PC 18:1_20:4

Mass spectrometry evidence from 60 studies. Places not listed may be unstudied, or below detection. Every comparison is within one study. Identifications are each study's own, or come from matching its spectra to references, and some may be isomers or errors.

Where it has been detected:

- blood plasma (Homo sapiens) [8 studies]
- liver (Mus musculus) [8 studies]
- MDA-MB-231 cells (Homo sapiens) [3 studies]
- blood serum (Homo sapiens) [2 studies]
- left ventricle (Homo sapiens) [2 studies]
- PANC-1 cells (Homo sapiens) [2 studies]
- MIA PaCa-2 cells (Homo sapiens) [2 studies]
- Hep3B cells (Homo sapiens) [2 studies]
- brain (Mus musculus) [2 studies]
- ear skin (Mus musculus) [2 studies]
- bone marrow-derived macrophages (Mus musculus) [2 studies]
- basal ganglia (Mus musculus) [2 studies]
- cerebellum (Mus musculus) [2 studies]
- cerebral cortex (Mus musculus) [2 studies]
- hippocampus (Mus musculus) [2 studies]
- hypothalamus (Mus musculus) [2 studies]
- medulla (Mus musculus) [2 studies]
- midbrain (Mus musculus) [2 studies]
- olfactory bulb (Mus musculus) [2 studies]
- pons (Mus musculus) [2 studies]
- thalamus (Mus musculus) [2 studies]
- right ventricle (Ovis aries) [2 studies]
- 1771 cells (Canis lupus familiaris) [1 study]
- 17CM98 cells (Canis lupus familiaris) [1 study]
- Abram cells (Canis lupus familiaris) [1 study]
- Angus cells (Canis lupus familiaris) [1 study]
- Bliley cells (Canis lupus familiaris) [1 study]
- C2 cells (Canis lupus familiaris) [1 study]
- CML10C2 cells (Canis lupus familiaris) [1 study]
- CML6M cells (Canis lupus familiaris) [1 study]
- CMT12 cells (Canis lupus familiaris) [1 study]
- CMT27 cells (Canis lupus familiaris) [1 study]
- CTAC cells (Canis lupus familiaris) [1 study]
- Cindy-HSA cells (Canis lupus familiaris) [1 study]
- D17 cells (Canis lupus familiaris) [1 study]
- DH82 cells (Canis lupus familiaris) [1 study]
- Den-HSA cells (Canis lupus familiaris) [1 study]
- Gracie cells (Canis lupus familiaris) [1 study]
- HMPOS cells (Canis lupus familiaris) [1 study]
- Jones cells (Canis lupus familiaris) [1 study]
- Kinsey cells (Canis lupus familiaris) [1 study]
- McKinley cells (Canis lupus familiaris) [1 study]
- Moresco cells (Canis lupus familiaris) [1 study]
- Nike cells (Canis lupus familiaris) [1 study]
- OS24 cells (Canis lupus familiaris) [1 study]
- OSA8 cells (Canis lupus familiaris) [1 study]
- PARKS cells (Canis lupus familiaris) [1 study]
- SB cells (Canis lupus familiaris) [1 study]
- STSA-1 cells (Canis lupus familiaris) [1 study]
- Tyler1 cells (Canis lupus familiaris) [1 study]
- Tyler2 cells (Canis lupus familiaris) [1 study]
- Yamane cells (Canis lupus familiaris) [1 study]
- skeletal muscle (Danio rerio) [1 study]
- HEK293 cells (Homo sapiens) [1 study]
- tongue (Homo sapiens) [1 study]
- dedifferentiated liposarcoma cells (Homo sapiens) [1 study]
- A375 cells (Homo sapiens) [1 study]
- umbilical cord blood plasma (Homo sapiens) [1 study]
- HCT116 spheroids (Homo sapiens) [1 study]
- HT-29 spheroids (Homo sapiens) [1 study]
- aortic valve (Homo sapiens) [1 study]
- U2OS cells (Homo sapiens) [1 study]
- MCF-7 cells (Homo sapiens) [1 study]
- T-47D cells (Homo sapiens) [1 study]
- A549 cells (Homo sapiens) [1 study]
- RCC4 cells (Homo sapiens) [1 study]
- dorsolateral prefrontal cortex (Homo sapiens) [1 study]
- white adipose tissue (Homo sapiens) [1 study]
- C2C12 cells (Mus musculus) [1 study]
- adrenal gland (Mus musculus) [1 study]
- small intestine (Mus musculus) [1 study]
- testis (Mus musculus) [1 study]
- white adipose tissue (Mus musculus) [1 study]
- skeletal muscle (Mus musculus) [1 study]
- skin (Mus musculus) [1 study]
- retina (Mus musculus) [1 study]
- adipose tissue (Mus musculus) [1 study]
- inguinal adipose tissue (Mus musculus) [1 study]
- perigonadal adipose tissue (Mus musculus) [1 study]
- KPC cells (Mus musculus) [1 study]
- NIH-3T3 cells (Mus musculus) [1 study]
- bone marrow myeloid cells (Mus musculus) [1 study]
- liver tumor (Mus musculus) [1 study]
- CD8+ T cells (Mus musculus) [1 study]
- blood serum (Mus musculus) [1 study]
- cultured cells (Mycoplasma mycoides) [1 study]
- white adipose tissue (Myotis lucifugus) [1 study]
- optic chiasm (Xenopus laevis) [1 study]
- optic tectum (Xenopus laevis) [1 study]

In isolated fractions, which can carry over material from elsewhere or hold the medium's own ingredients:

- endothelial cells, extracellular vesicles (Mus musculus) [1 study]
- NIH-3T3 cells, nucleus (Mus musculus) [1 study]
- NIH-3T3 cells, membranes (Mus musculus) [1 study]
- blood plasma, lipoprotein fractions (Mus musculus) [1 study]

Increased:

- vemurafenib-resistant vs parental, in human A375 melanoma cells: 2.6-fold (n=4)
- low-fiber purified diet vs chow, both with anti-PD-1, in serum of female C57BL/6J mice bearing subcutaneous tumors: 2.4-fold (n=8)
- TLR3 ligand (48 h) vs untreated, in bone marrow-derived macrophages from male C57BL/6J mice: 1.8-fold (n=4)
- TLR3 ligand (24 h) vs untreated, in bone marrow-derived macrophages differentiated in culture from C57BL/6J mice: 1.7-fold (n=4)
- TLR3 ligand (48 h) vs untreated, in bone marrow-derived macrophages differentiated in culture from C57BL/6J mice: 1.7-fold (n=4)
- TLR3 ligand (48 h) vs untreated, wild type, in bone marrow-derived macrophages from C57BL/6J mice: 1.9-fold (n=3)
- TLR3 ligand (48 h) vs untreated, in bone marrow-derived macrophages from C57BL/6J mice: 1.6-fold (n=4)
- TLR3 ligand vs untreated, in bone marrow-derived macrophages from C57BL/6J mice, wild-type: 1.9-fold (n=4)
- giredestrant (7 days) vs DMSO, in human MCF-7 breast cancer cells: 1.9-fold (n=4)
- giredestrant (14 days) vs DMSO, in human MCF-7 breast cancer cells: 1.6-fold (n=4)
- giredestrant plus palbociclib (7 days) vs DMSO, in human MCF-7 breast cancer cells: 1.9-fold (n=4)
- valinomycin (10 µM, 48 h) vs vehicle, in (peri)nuclear fraction of mouse NIH-3T3 fibroblasts: 3-fold (n=3)
- valinomycin (10 µM, 48 h) vs vehicle, in non-nuclear membrane fraction of mouse NIH-3T3 fibroblasts: 3.5-fold (n=3)
- giredestrant (1 nM, 7 days) vs DMSO, in human T-47D breast cancer cells: 2.1-fold (n=4)
- giredestrant plus palbociclib (7 days) vs DMSO, in human T-47D breast cancer cells: 2-fold (n=4)
- diabetic kidney disease vs healthy control, in urine of adult human donors: 4.6-fold (n=15)

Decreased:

- ranolazine vs no ranolazine, in vemurafenib-resistant cells, in human A375 melanoma cells: 2-fold (n=4)
- TLR7 ligand (48 h) vs untreated, in bone marrow-derived macrophages from male C57BL/6J mice: 2-fold (n=4)
- TLR9 ligand (48 h) vs untreated, in bone marrow-derived macrophages from male C57BL/6J mice: 1.8-fold (n=4)
- TLR4 ligand (48 h) vs no ligand, both preloaded with acetylated LDL, in bone marrow-derived macrophages from male C57BL/6J mice: 1.6-fold (n=4)
- TLR2 ligand (48 h) vs untreated, in bone marrow-derived macrophages differentiated in culture from C57BL/6J mice: 1.6-fold (n=4)
- TLR7 ligand (48 h) vs untreated, in bone marrow-derived macrophages differentiated in culture from C57BL/6J mice: 1.7-fold (n=4)
- TLR9 ligand (48 h) vs untreated, in bone marrow-derived macrophages differentiated in culture from C57BL/6J mice: 1.7-fold (n=4)
- TLR7 ligand (48 h) vs untreated, in bone marrow-derived macrophages from C57BL/6J mice: 1.7-fold (n=4)
- TLR4 ligand vs untreated, in IFNAR knockout cells, in bone marrow-derived macrophages from C57BL/6J mice, IFNAR knockout: 1.6-fold (n=4)
- Fads2 knockout vs wild type, in brain of 8-10 week old male C57BL/6J mice: 1.7-fold (n=3)
- phosphoethanolamine (1 day) vs control medium, in activated OT-I CD8+ T cells from mice expanded in culture: 1.7-fold (n=5)
- phosphoethanolamine (3 days) vs control medium, in activated OT-I CD8+ T cells from mice expanded in culture: 1.8-fold (n=5)
- phosphoethanolamine (5 days) vs control medium, in activated OT-I CD8+ T cells from mice expanded in culture: 2.2-fold (n=5)
- Fads2 knockout vs wild type, in ear skin of 8-10 week old male C57BL/6J mice: 1.7-fold (n=3)
- Fads2 knockout vs wild type, in liver of 8-10 week old male C57BL/6J mice: 2.1-fold (n=3)
- Scd1-defective (Scd1 ab-2J) vs wild type, in liver of 6-week-old male C57BL/6J mice: 5.6-fold (n=5)
- 10 µM complex 1 (2 h) vs DMSO, in human MDA-MB-231 breast cancer cells: 1.7-fold (n=3)
- 3 µM complex 2 (2 h) vs DMSO, in human MDA-MB-231 breast cancer cells: 1.5-fold (n=3)
- 10 µM complex 2 (2 h) vs DMSO, in human MDA-MB-231 breast cancer cells: 1.5-fold (n=3)
- Scd1-defective (Scd1 ab-2J) vs wild type, in hind leg skeletal muscle of 6-week-old male C57BL/6J mice: 3.3-fold (n=5)
- Scd1-defective (Scd1 ab-2J) vs wild type, in skin of 6-week-old male C57BL/6J mice: 3.1-fold (n=5)
- Fads2 knockout vs wild type, in testis of 8-10 week old male C57BL/6J mice: 2.3-fold (n=3)
- Alport syndrome vs diabetic kidney disease, in urine of adult human donors: 4.2-fold (n=15)
- Scd1-defective (Scd1 ab-2J) vs wild type, in white abdominal fat of 6-week-old male C57BL/6J mice: 6.6-fold (n=5)